Proteins in decellularized cerebral cortex slices from adult male mice on normal chow [1-256 of 513]

Cortex from adult male C57BL/6 mice fed ordinary chow was sectioned into thick slices and decellularized with CHAPS, DNase and deoxycholate to enrich for extracellular matrix. These animals are the untreated reference for a cuprizone diet, which poisons oligodendrocytes and causes demyelination.

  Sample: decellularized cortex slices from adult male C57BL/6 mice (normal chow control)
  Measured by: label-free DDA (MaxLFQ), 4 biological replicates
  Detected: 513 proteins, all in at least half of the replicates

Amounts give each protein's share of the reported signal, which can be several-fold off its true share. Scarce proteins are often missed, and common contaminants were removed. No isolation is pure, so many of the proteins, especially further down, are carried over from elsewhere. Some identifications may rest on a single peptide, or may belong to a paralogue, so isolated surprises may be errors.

gene,amount (%)
Atp1a2,5.6
Tuba1a,5.1
Plp1,5.1
Atp1a3,4.1
Cnp,3.3
Actg1,3.2
Tubb4b,2.4
Stxbp1,2.3
Atp5f1a,1.9
Nefm,1.8
Atp1a1,1.6
Ina,1.5
Sptan1,1.5
Hk1,1.4
Slc1a2,1.4
Cltc,1.4
Gnao1,1.4
Sptbn1,1.3
Atp1b1,1.3
Vdac1,1.1
Nsf,1.1
Gapdh,1.1
H3-3a,1.1
H4c1,1
Slc25a5,0.93
Hist1h2bp,0.92
Nefl,0.89
Atp5f1b,0.8
Dnm1,0.79
Cntn1,0.78
Aco2,0.77
Camk2a,0.76
Stx1b,0.74
Atp2b2,0.73
Mbp,0.67
Syn1,0.62
Syt1,0.59
Camk2b,0.58
H2az2,0.58
Eef1a2,0.58
Plec,0.58
Gnb1,0.56
Vdac2,0.53
Atp2b1,0.52
Myh10,0.5
Tuba4a,0.49
Hapln1,0.47
Glul,0.46
Tuba1b,0.45
Stx1a,0.45
Tubb2a,0.44
Ncan,0.44
Mtco2,0.44
Ckmt1,0.43
Atp5f1c,0.42
Snap25,0.42
Dpysl2,0.41
Aldoa,0.4
Dync1h1,0.4
Slc25a3,0.4
Atp6v0d1,0.4
Atp2a2,0.39
Atp6v0a1,0.39
Tubb5,0.39
Hspa8,0.38
Slc25a12,0.38
Thy1,0.36
Gpm6a,0.35
Slc25a4,0.34
Dlat,0.33
Ncam1,0.31
Tubb4a,0.3
Map2,0.29
Tnr,0.29
Slc12a5,0.29
Ckb,0.27
Tubb3,0.26
Hsp90ab1,0.26
Syn2,0.26
Slc1a3,0.25
Nefh,0.25
Map1a,0.25
Lmna,0.24
Rab3a,0.23
Map1b,0.22
Ndufs1,0.22
Got2,0.21
Ogdh,0.21
Uqcrc2,0.21
Pfkm,0.21
Cox4i1,0.21
Cntnap1,0.21
Ahcyl1,0.2
Septin7,0.2
Mog,0.2
Vamp2,0.2
Gnb2,0.2
Slc25a22,0.2
Myo5a,0.19
Mag,0.19
Cox6c,0.19
Ywhaz,0.18
Ank2,0.17
Crmp1,0.17
Ndufa4,0.17
Igsf8,0.17
Ldhb,0.16
Vdac3,0.16
Prkcg,0.15
Ywhae,0.15
Tkt,0.15
Pkm,0.15
Rab10,0.15
Sv2a,0.14
Glud1,0.14
Immt,0.14
Atp6v1a,0.14
Rac1,0.14
Ap2m1,0.13
Aqp4,0.13
Lgi1,0.13
Idh3a,0.13
Epb41l3,0.13
Eef1a1,0.13
H2ac20,0.12
Ndufs2,0.12
Septin5,0.12
Acsl6,0.12
Dlst,0.11
Cldn11,0.11
Hspa12a,0.11
Suclg1,0.11
Phb2,0.11
Tufm,0.11
Uqcrc1,0.11
Cyc1,0.11
Cfl1,0.11
Slc17a7,0.11
Idh3g,0.1
Ndufa9,0.1
Phb1,0.1
Nfasc,0.1
Pdhb,0.1
Atp6v1b2,0.099
Opa1,0.098
Cs,0.096
Gnai2,0.096
Syngr3,0.095
Ap2a1,0.094
Syp,0.093
Hsp90aa1,0.09
H1-2,0.09
Sdha,0.089
Bcan,0.089
Sucla2,0.088
Sfxn3,0.088
Mobp,0.087
Slc8a2,0.085
Dlg4,0.085
Canx,0.084
Ap2b1,0.083
Ndufs3,0.082
H1-4,0.081
Pgam1,0.079
Actc1,0.079
Rtn1,0.078
Uqcrfs1,0.078
Rps27a,0.077
Ctnnb1,0.077
Mal2,0.076
Septin11,0.076
Gnai1,0.076
Ndufa10,0.073
Atp1b2,0.072
Tmem30a,0.071
Erc2,0.07
Nptn,0.07
Srcin1,0.07
Eef2,0.069
Gnaz,0.068
Plpp3,0.068
Septin8,0.068
Gfap,0.067
Actn1,0.067
Eno1,0.066
Atp5pb,0.063
Mtch2,0.061
Hspd1,0.061
Rab6b,0.06
Ndufb5,0.06
Pfkp,0.06
Slc4a4,0.059
Pdha1,0.058
Cyfip2,0.057
Slc4a10,0.056
Bsn,0.056
Prkcb,0.055
Acat1,0.055
Ppp3ca,0.054
Enpp6,0.054
Ywhab,0.052
Myh9,0.052
Rap1a,0.051
Fh,0.05
Septin3,0.05
Ldha,0.048
Myadm,0.048
Slc3a2,0.048
Ptprz1,0.048
Camkv,0.047
Rtn4,0.047
Arf1,0.047
Gls,0.046
Arpc1a,0.046
Rhog,0.046
Tomm70,0.045
Atp5po,0.045
Nipsnap1,0.043
Omg,0.043
Csrp1,0.042
Syngr1,0.042
Atp2b4,0.042
Hnrnpu,0.041
Rps3,0.041
Prdx5,0.041
Mdh1,0.041
Sod2,0.041
Rab5a,0.04
Rps25,0.04
Mgst3,0.04
Pygb,0.04
mt-Co3,0.039
Pc,0.039
Rab2a,0.039
Rap2b,0.039
Ywhag,0.038
Synj1,0.037
Ndufb7,0.037
Ank3,0.036
Grm3,0.036
Lsamp,0.036
Gpi,0.036
Rps4x,0.036
Rpl8,0.035
Lamb2,0.035
Rpl6,0.035
Ntm,0.034
Ctnna2,0.034
Septin6,0.034
Slc25a11,0.033
Pfkl,0.033
Macroh2a1,0.032
Nnt,0.032
Rplp0,0.032
Ndufa12,0.032
Hnrnpa2b1,0.031

The residue still carries many cellular proteins: sodium/potassium ATPase subunits, tubulins, myelin proteolipid protein, CNP, synaptic vesicle machinery (syntaxin-binding protein 1, synapsin-1, synaptotagmin-1) and mitochondrial ATP synthase. Among matrix-related proteins, the perineuronal net link protein Hapln1 appears only in the lower part of the list. Readers should treat this as a detergent-resistant residue of cortex rather than purified matrix.